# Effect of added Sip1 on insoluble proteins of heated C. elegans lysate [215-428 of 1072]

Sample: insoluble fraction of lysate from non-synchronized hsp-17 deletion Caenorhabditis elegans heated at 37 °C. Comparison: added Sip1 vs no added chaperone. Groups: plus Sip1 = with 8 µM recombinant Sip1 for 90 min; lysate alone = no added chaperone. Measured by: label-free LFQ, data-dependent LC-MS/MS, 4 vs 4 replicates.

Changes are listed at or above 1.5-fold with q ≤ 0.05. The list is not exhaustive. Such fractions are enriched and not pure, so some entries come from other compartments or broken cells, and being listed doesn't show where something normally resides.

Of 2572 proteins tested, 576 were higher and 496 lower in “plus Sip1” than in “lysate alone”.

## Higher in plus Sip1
Symbol	Protein	Fold	Replicates agreeing	q
ggtb-1	Probable geranylgeranyl transferase type-2 subunit beta	4.7-fold	4/4	0.004
arf-1	ADP-ribosylation factor 1-like 2	4.6-fold	4/4	2e-05
dpf-4	Acyl-peptide hydrolase	4.6-fold	4/4	2e-05
ppw-1	Piwi-like protein	4.6-fold	4/4	0.003
gst-41	Glutathione S-Transferase	4.6-fold	4/4	0.002
fem-2	Protein phosphatase fem-2	4.6-fold	4/4	0.0005
tps-2	Alpha,alpha-trehalose-phosphate synthase [UDP-forming] 2	4.6-fold	4/4	0.0001
C04F12.1	Piwi domain-containing protein	4.5-fold	4/4	0.002
acs-13	AMP-binding domain-containing protein	4.4-fold	4/4	7e-05
snr-1	Small nuclear ribonucleoprotein Sm D3	4.4-fold	4/4	0.0003
CELE_F38A1.8	SRP54 domain-containing protein	4.4-fold	4/4	0.001
nnt-1	Proton-translocating NAD(P)(+) transhydrogenase	4.4-fold	4/4	0.001
npp-6	Nuclear Pore complex Protein	4.4-fold	4/4	0.007
CELE_F52B5.2	Protein kinase domain-containing protein	4.3-fold	4/4	7e-05
daf-15	Raptor_N domain-containing protein	4.3-fold	4/4	0.0005
moc-1	Molybdopterin molybdenumtransferase	4.3-fold	4/4	0.01
CELE_F21C10.10	3-hydroxyacyl-CoA dehydrogenase NAD binding domain-containing protein	4.3-fold	4/4	0.0006
dig-1	Mesocentin	4.2-fold	4/4	0.002
hphd-1	Hydroxyacid-oxoacid transhydrogenase, mitochondrial	4.2-fold	4/4	0.006
csn-3	COP9 signalosome complex subunit 3	4.2-fold	4/4	0.0003
endu-1	Endoribonuclease endu-1	4.2-fold	4/4	0.001
ivns-1	BTB domain-containing protein	4.2-fold	4/4	2e-05
C08B6.8	Probable oligoribonuclease	4.1-fold	4/4	0.0007
rbc-1	WD_REPEATS_REGION domain-containing protein	4.1-fold	4/4	0.007
CELE_D2092.4	Thioredoxin domain-containing protein	4.1-fold	4/4	0.001
CELE_Y71H2AM.1	Probable tRNA N6-adenosine threonylcarbamoyltransferase	4.1-fold	4/4	0.0005
acds-10	ACaD (ACAD, acyl-CoA Dehydrogenase) Sequence homolog	4.1-fold	4/4	7e-05
CELE_F49C12.7	CHK domain-containing protein	4.1-fold	4/4	0.0005
usip-1	U6 snRNA-specific terminal uridylyltransferase	4.1-fold	4/4	0.003
lec-6	Galectin	4.1-fold	4/4	0.004
rla-2	60S acidic ribosomal protein P2	4.1-fold	4/4	0.006
rab-6.1	Ras-related protein rab-6.1	4-fold	4/4	0.001
glf-1	Amino_oxidase domain-containing protein	4-fold	4/4	0.0002
glrx-5	Glutaredoxin	4-fold	4/4	0.0004
pnk-4	4-phosphopantetheine phosphatase	4-fold	4/4	0.0006
rsu-1	Ras SUppressor homolog	3.9-fold	4/4	6e-05
pud-3	5C820	3.9-fold	4/4	0.005
usp-39	Ubiquitin Specific Protease	3.9-fold	4/4	0.004
C07D8.6	Aldo_ket_red domain-containing protein	3.9-fold	4/4	0.005
cnx-1	Calnexin	3.8-fold	4/4	0.0006
nex-1	Annexin	3.8-fold	4/4	0.0007
abcf-3	ABC transporter, class F	3.8-fold	4/4	3e-05
pus-1	PseudoU_synth_1 domain-containing protein	3.8-fold	4/4	0.001
dhp-2	Dihydropyrimidinase 2	3.8-fold	4/4	0.0002
dnj-19	DNaJ domain (Prokaryotic heat shock protein)	3.7-fold	4/4	0.003
cmtr-1	Cap-specific mRNA (nucleoside-2'-O-)-methyltransferase 1	3.7-fold	4/4	0.0005
nhl-2	NHL (Ring finger b-box coiled coil) domain containing	3.7-fold	4/4	0.01
CELE_F54D5.12	FAD-binding PCMH-type domain-containing protein	3.7-fold	4/4	0.03
sar-1	Small COPII coat GTPase SAR1	3.7-fold	4/4	0.0004
acp-6	ACid Phosphatase family	3.7-fold	4/4	0.01
glh-4	ATP-dependent RNA helicase glh-4	3.7-fold	4/4	0.001
gdi-1	Rab GDP dissociation inhibitor	3.6-fold	4/4	7e-05
gck-3	Germinal center kinase 3	3.6-fold	4/4	3e-05
CELE_F10E7.5	Ribosome assembly factor mrt4	3.6-fold	4/4	0.0008
csq-1	Calsequestrin	3.6-fold	4/4	0.03
nsun-2	tRNA (cytosine(34)-C(5))-methyltransferase	3.5-fold	4/4	0.0002
gex-2	Cytoplasmic FMR1-interacting protein homolog	3.5-fold	4/4	0.008
tag-335	Mannose-1-phosphate guanylyltransferase catalytic subunit beta	3.5-fold	4/4	0.0002
gyg-1	Glycogenin-1	3.5-fold	4/4	0.005
ubc-12	NEDD8-conjugating enzyme ubc-12	3.5-fold	4/4	0.0005
ttr-5	Transthyretin-like protein 5	3.5-fold	4/4	0.01
uso-1	USO1 (Yeast transport protein) homolog	3.5-fold	4/4	0.002
arx-4	Probable actin-related protein 2/3 complex subunit 2	3.5-fold	4/4	9e-05
ubr-1	E3 ubiquitin-protein ligase ubr-1	3.5-fold	4/4	0.01
nduv-2	Probable NADH dehydrogenase [ubiquinone] flavoprotein 2, mitochondrial	3.5-fold	4/4	0.001
lin-53	Probable histone-binding protein lin-53	3.5-fold	4/4	0.01
coq-3	Ubiquinone biosynthesis O-methyltransferase, mitochondrial	3.4-fold	4/4	0.006
F10C2.4	DNA polymerase delta catalytic subunit	3.4-fold	4/4	0.009
snr-5	Probable small nuclear ribonucleoprotein F	3.4-fold	4/4	0.0005
ttr-18	TransThyretin-Related family domain	3.4-fold	4/4	0.0002
clk-1	NADPH-dependent 3-demethoxyubiquinone 3-hydroxylase, mitochondrial	3.4-fold	4/4	0.0004
mcm-4	DNA replication licensing factor mcm-4	3.4-fold	4/4	0.001
gsr-1	Glutathione reductase, mitochondrial	3.4-fold	4/4	0.003
C34C6.4	Glucose-methanol-choline oxidoreductase N-terminal domain-containing protein	3.4-fold	4/4	0.0007
ppt-1	Palmitoyl-protein thioesterase 1	3.4-fold	4/4	0.01
R05D3.9/R05D3.10	Uncharacterized protein R05D3.9	3.4-fold	4/4	0.0008
marb-1	Isochorismatase domain-containing protein	3.3-fold	4/4	0.009
C33F10.14	Semialdhyde_dh domain-containing protein	3.3-fold	4/4	0.0004
grd-3	Ground-like domain-containing protein	3.3-fold	4/4	0.002
enol-1	Enolase	3.3-fold	4/4	4e-06
dnj-13	J domain-containing protein	3.3-fold	4/4	0.0009
CELE_ZK550.3	Peptidase_M3 domain-containing protein	3.3-fold	4/4	0.0003
CELE_F58A6.1	Delta(3,5)-Delta(2,4)-dienoyl-CoA isomerase, mitochondrial	3.3-fold	4/4	0.02
gst-36	Probable glutathione S-transferase gst-36	3.2-fold	4/4	0.001
CELE_Y7A5A.1	Delta(24)-sterol reductase	3.2-fold	4/4	0.001
tni-4	Troponin I 4	3.2-fold	4/4	0.004
CELE_M106.3	15-oxoprostaglandin 13-reductase	3.2-fold	4/4	0.0005
tufm-2	Elongation factor Tu, mitochondrial	3.2-fold	4/4	0.0007
prmt-1	Protein arginine N-methyltransferase 1	3.2-fold	4/4	0.0001
mcm-3	DNA helicase	3.2-fold	4/4	0.02
alh-10	Aldedh domain-containing protein	3.2-fold	4/4	0.004
ubr-4	UBR-type domain-containing protein	3.2-fold	4/4	0.0005
C14B9.10	Complex III subunit 9	3.2-fold	4/4	0.0002
tep-1	TEP (ThiolEster containing Protein)	3.2-fold	4/4	0.0006
vit-3	Vitellogenin-3	3.2-fold	4/4	0.02
rpa-2	RPA_C domain-containing protein	3.2-fold	4/4	0.0004
czw-1	Centromere/kinetochore protein zw10 homolog	3.2-fold	4/4	0.004
ran-2	Ran GTPase-activating protein 2	3.1-fold	4/4	0.0002
rha-1	ATP-dependent RNA helicase A	3.1-fold	4/4	0.002
cra-1	N-terminal acetyltransferase B complex subunit NAA25 homolog	3.1-fold	4/4	0.004
alh-12	Aldedh domain-containing protein	3.1-fold	4/4	0.007
C50D2.7	Probable ADP-dependent glucokinase	3.1-fold	4/4	0.0003
dap-3	Mammalian cell Death Associated Protein related	3.1-fold	4/4	0.007
vwa-8	VWFA domain-containing protein	3.1-fold	4/4	7e-05
npp-15	Nuclear pore complex protein 15	3.1-fold	4/4	0.01
Y53F4B.39	Beta-lactamase-like protein 2 homolog	3.1-fold	4/4	0.005
lin-35	Retinoblastoma-like protein homolog lin-35	3.1-fold	4/4	0.01

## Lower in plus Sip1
Symbol	Protein name	Fold	Replicates agreeing	q
CELE_Y43F8C.7	ER membrane protein complex subunit 10	2.9-fold	4/4	0.0002
F58F12.1	ATP synthase subunit delta, mitochondrial	2.9-fold	4/4	0.003
F13E6.1	Uncharacterized protein F13E6.1	2.9-fold	4/4	0.0005
nstp-5	Nucleotide Sugar TransPorter family	2.8-fold	4/4	0.0005
hip-1	TPR_REGION domain-containing protein	2.8-fold	4/4	0.002
CELE_ZK287.1	CRC domain-containing protein	2.8-fold	3/3	0.01
math-38	MATH (Meprin-associated Traf homology) domain containing	2.8-fold	3/3	0.0007
CELE_F43G9.4	PWWP domain-containing protein	2.8-fold	4/4	0.0004
ostb-1	Dolichyl-diphosphooligosaccharide--protein glycosyltransferase 48 kDa subunit	2.8-fold	4/4	7e-05
B0495.9	Uncharacterized protein B0495.9	2.8-fold	4/4	0.02
rps-30	40S ribosomal protein S30	2.8-fold	4/4	0.0002
unc-115	Actin-binding lim zn-finger protein limatin involved in axon guidance	2.7-fold	3/3	0.003
C39H7.1	Protein kinase domain-containing protein	2.7-fold	4/4	0.001
phf-5	PHD finger-like domain-containing protein 5A	2.7-fold	4/4	0.003
cfim-2	Cleavage Factor IM (CFIm) homolog	2.7-fold	4/4	0.04
hmp-1	Alpha-catenin-like protein hmp-1	2.7-fold	4/4	0.002
thoc-1	THO Complex (Transcription factor/nuclear export) subunit	2.7-fold	4/4	0.004
rsp-1	Probable splicing factor, arginine/serine-rich 1	2.7-fold	4/4	0.003
gly-5	Polypeptide N-acetylgalactosaminyltransferase 5	2.7-fold	4/4	0.0007
rbm-26	RRM domain-containing protein	2.7-fold	3/3	0.003
hsp-3	Heat shock 70 kDa protein C	2.7-fold	4/4	1e-05
R05D3.6	Putative ATP synthase subunit epsilon, mitochondrial	2.7-fold	4/4	0.0005
msi-1	RNA-binding protein Musashi homolog 1	2.7-fold	4/4	0.01
CELE_R166.2	Cleft lip and palate transmembrane protein 1 homolog	2.7-fold	4/4	0.0007
vha-10	Probable V-type proton ATPase subunit G	2.7-fold	4/4	1e-05
clik-2	Calponin-like protein clik-2	2.7-fold	4/4	0.0005
CELE_F57C2.4	Toxin	2.7-fold	4/4	0.002
hsp-16.2	Heat shock protein hsp-16.2	2.7-fold	4/4	0.0009
tram-1	Translocating chain-associated membrane protein	2.7-fold	4/4	0.01
CELE_T13C2.6	EGF-like domain-containing protein	2.6-fold	4/4	0.001
mdt-30	Glutamine/asparagine-rich protein mdt-30	2.6-fold	3/3	0.01
haf-2	HAlF transporter (PGP related)	2.6-fold	4/4	0.002
zyx-1	Zyxin	2.6-fold	3/3	0.01
myrf-2	Myelin regulatory factor homolog 2	2.6-fold	4/4	0.008
ints-3	SOSS complex subunit A homolog	2.6-fold	4/4	0.0005
mif-2	MIF-like protein mif-2	2.6-fold	3/3	0.006
mig-14	Protein wntless homolog	2.6-fold	3/3	0.005
spd-5	Spindle-defective protein 5	2.6-fold	4/4	0.001
npp-16	Nuclear pore complex protein npp-16	2.6-fold	3/3	0.03
CELE_E04F6.4	PLD phosphodiesterase domain-containing protein	2.6-fold	4/4	0.004
mrps-28	Mitochondrial Ribosomal Protein, Small	2.6-fold	4/4	0.001
lin-23	F-box/WD repeat-containing protein lin-23	2.6-fold	3/3	0.007
sft-4	Surfeit locus protein 4 homolog	2.6-fold	4/4	0.003
rnp-7	U1 small nuclear ribonucleoprotein 70 kDa	2.6-fold	4/4	0.01
slc-36.2	Aa_trans domain-containing protein	2.6-fold	4/4	0.001
rplp-2.1	Large ribosomal subunit protein P2	2.5-fold	4/4	0.0002
T01G9.2	PHAF1 protein T01G9.2	2.5-fold	4/4	0.004
C26B9.5	Serine protease K12H4.7	2.5-fold	4/4	0.004
sec-61.b	Protein transport protein Sec61 subunit beta	2.5-fold	4/4	0.0005
rpb-12	RNA Polymerase II (B) subunit	2.5-fold	4/4	0.03
nucl-1	Nucleolin homolog 1	2.5-fold	4/4	0.003
car-1	Protein LSM14 homolog car-1	2.5-fold	4/4	6e-05
CELE_T24G10.2	SWIB domain-containing protein	2.5-fold	4/4	0.004
ent-2	Equilibrative Nucleoside Transporter	2.5-fold	4/4	0.0008
hrpk-1	Heterogeneous nuclear ribonucleoprotein K homolog	2.5-fold	4/4	0.0001
CELE_F45H10.2	Complex III subunit 8	2.5-fold	4/4	0.0004
tbc-13	Rab-GAP TBC domain-containing protein	2.5-fold	4/4	0.007
hil-2	Histone H1.2	2.5-fold	3/3	0.005
rab-39	Ras-related protein rab-39	2.5-fold	4/4	0.001
daf-18	Phosphatidylinositol 3,4,5-trisphosphate 3-phosphatase and dual-specificity protein phosphatase daf-18	2.5-fold	4/4	0.008
mlc-3	Myosin, essential light chain	2.4-fold	3/3	0.01
CELE_Y55F3AR.2	Thioredoxin domain-containing protein	2.4-fold	4/4	0.001
CELE_F13H10.8	Small subunit of serine palmitoyltransferase	2.4-fold	4/4	0.001
ril-1	RNAi-Induced Longevity	2.4-fold	4/4	2e-05
kin-2	cAMP-dependent protein kinase regulatory subunit	2.4-fold	4/4	2e-05
cyn-7	Peptidyl-prolyl cis-trans isomerase 7	2.4-fold	4/4	0.0002
jmjd-5	Glucosamine 6-phosphate N-acetyltransferase	2.4-fold	4/4	0.002
rplp-1	Large ribosomal subunit protein P1	2.4-fold	4/4	0.0002
mfsd-6	MFS_1_like domain-containing protein	2.4-fold	4/4	0.01
gei-4	GEX Interacting protein	2.4-fold	4/4	0.008
CELE_Y48B6A.13	Diphosphomevalonate decarboxylase	2.4-fold	4/4	0.0005
aqp-7	AQuaPorin or aquaglyceroporin related	2.4-fold	4/4	0.03
vps-15	Non-specific serine/threonine protein kinase	2.4-fold	4/4	0.0005
pqn-83	CX domain-containing protein	2.4-fold	4/4	0.001
glrx-3	Glutaredoxin 3	2.4-fold	4/4	5e-05
fgt-1	Facilitated glucose transporter protein 1	2.4-fold	4/4	0.001
gpx-2	Glutathione peroxidase 2	2.4-fold	4/4	0.0002
frm-5.1	FERM domain (Protein4.1-ezrin-radixin-moesin) family	2.4-fold	4/4	0.03
luc-7L	LUC7-related splicing factor homolog	2.4-fold	4/4	0.001
F42H10.3	LIM and SH3 domain protein F42H10.3	2.4-fold	3/3	0.009
CELE_Y37A1B.17	SH3 domain-containing protein	2.4-fold	4/4	0.001
C34E7.4	GM2 Activator Protein family member	2.4-fold	2/2	0.01
cfim-1	Cleavage and polyadenylation specificity factor subunit 5	2.4-fold	4/4	0.02
CELE_F56F11.4	AAA domain-containing protein	2.4-fold	4/4	0.01
vgln-1	ViGiLN homolog	2.4-fold	4/4	2e-05
pdi-2	Protein disulfide-isomerase 2	2.4-fold	4/4	0.001
cey-4	CSP domain-containing protein	2.4-fold	4/4	0.0001
zig-1	Zwei Ig domain protein zig-1	2.4-fold	4/4	0.01
sel-1	Sel-1 protein	2.3-fold	4/4	0.0009
hpo-18	ATP synthase subunit epsilon, mitochondrial	2.3-fold	4/4	6e-05
CELE_Y34B4A.4	Ras-GEF domain-containing protein	2.3-fold	4/4	0.003
plp-1	Transcriptional activator plp-1	2.3-fold	4/4	3e-05
lec-3	32 kDa beta-galactoside-binding lectin lec-3	2.3-fold	4/4	0.0001
lea-1	Plant Late Embryo Abundant (LEA) related	2.3-fold	4/4	0.0005
smg-3	MIF4G domain-containing protein	2.3-fold	4/4	0.004
CELE_H03A11.2	NLPC_P60 domain-containing protein	2.3-fold	4/4	0.0001
elo-1	Long chain fatty acid elongase 1	2.3-fold	4/4	0.0006
mtss-1	Single-stranded DNA-binding protein, mitochondrial	2.3-fold	3/3	0.01
rpn-10	26S proteasome non-ATPase regulatory subunit 4	2.3-fold	4/4	0.002
ubxn-4	UBX domain-containing protein 4	2.3-fold	4/4	0.003
C06H2.2	START domain-containing protein	2.3-fold	2/2	0.04
mrrf-1	Ribosome-recycling factor, mitochondrial	2.3-fold	3/3	0.002
sid-5	Systemic RNA interference defective protein 5	2.3-fold	3/3	0.005
CELE_Y87G2A.19	LITAF domain-containing protein	2.3-fold	4/4	0.0009
F37A4.1	Uncharacterized protein F37A4.1	2.3-fold	4/4	0.009
rpl-37.2	Large ribosomal subunit protein eL37	2.3-fold	4/4	0.0004
mrpl-13	Mitochondrial Ribosomal Protein, Large	2.3-fold	4/4	0.009